== rkr-1 – E3 ubiquitin-protein ligase listerin in Neurospora crassa ==

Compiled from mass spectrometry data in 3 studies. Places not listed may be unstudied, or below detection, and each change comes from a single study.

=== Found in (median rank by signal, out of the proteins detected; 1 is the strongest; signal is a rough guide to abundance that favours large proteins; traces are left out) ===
- conidia: no. 120 of 3600 (1 study)
- mycelium: no. 140 of 3600 (1 study)
- cultured cells: no. 1000 of 3200 (2 studies, 610 to 1400)